Napb – Beta-soluble NSF attachment protein in Rattus norvegicus [P85969]

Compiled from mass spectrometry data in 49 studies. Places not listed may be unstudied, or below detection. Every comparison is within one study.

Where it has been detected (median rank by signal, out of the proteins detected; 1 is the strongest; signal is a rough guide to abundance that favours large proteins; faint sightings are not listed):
medial prefrontal cortex | no. 160 of 4500 (1 study)
frontal cortex | no. 190 of 5800 (2 studies, 170 to 200)
neocortex | no. 160 of 3300 (1 study)
cerebral cortex | no. 170 of 3900 (1 study)
visual cortex | no. 120 of 1900 (1 study)
hippocampus | no. 190 of 4000 (11 studies, middle half 140 to 240)
medial amygdala | no. 230 of 4500 (1 study)
nucleus accumbens | no. 270 of 5900 (2 studies, 260 to 290)
spinal dorsal horn | no. 150 of 1700 (1 study)
lateral septum | no. 290 of 3800 (1 study)
spinal cord | no. 390 of 5500 (4 studies, 300 to 910)
cerebellum molecular layer | no. 400 of 5100 (1 study)
brain | no. 320 of 2800 (7 studies, 150 to 710)
cerebellar white matter | no. 460 of 4900 (1 study)
cortical neurons | no. 500 of 4700 (1 study)
cultured neuronal cells | no. 670 of 6300 (1 study)
neurointermediate lobe of pituitary | no. 760 of 7400 (2 studies, 620 to 900)
retina | no. 210 of 520 (2 studies, 180 to 240)
trigeminal ganglion | no. 960 of 4800 (1 study)
INS-1E cells | no. 1500 of 10000 (1 study)
cochlea | no. 1400 of 2000 (1 study)
INS-1 cells | no. 3500 of 5000 (1 study)

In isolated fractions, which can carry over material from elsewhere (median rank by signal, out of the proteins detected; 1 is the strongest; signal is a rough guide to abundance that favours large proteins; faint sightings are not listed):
hippocampus, synaptoneurosomes | no. 75 of 3800 (1 study)
frontal cortex, synaptosomes | no. 160 of 6700 (1 study)
hippocampus, synaptosomes | no. 110 of 2100 (1 study)
prefrontal cortex, synaptosomes | no. 130 of 1800 (1 study)
striatum, membranes | no. 180 of 2400 (1 study)
prefrontal cortex, cytosol | no. 140 of 1200 (2 studies)
prefrontal cortex, non-synaptic mitochondria | no. 140 of 960 (1 study)
prefrontal cortex, synaptosol | no. 200 of 850 (1 study)
brain, synaptic vesicles | no. 440 of 3200 (1 study)
INS-1E cells, membranes | no. 1000 of 9300 (1 study)
INS-1E cells, nucleus | no. 2000 of 9300 (1 study)

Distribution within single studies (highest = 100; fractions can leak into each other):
brain 100
fractions of INS-1E cells: membranes 100, whole 62, nucleus 46, cytoplasm 22

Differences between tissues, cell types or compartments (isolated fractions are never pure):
Rattus norvegicus brain; synaptic vesicle fraction vs synaptosome fraction: 5.5-fold lower (n=3)
Rattus norvegicus; brain vs liver: quantified only in brain (n=3)
Rattus norvegicus INS-1E cells; cytoplasm vs total lysate: 3.5-fold lower (n=3)
Rattus norvegicus; liver vs brain: quantified only in brain (n=8, technical repeats)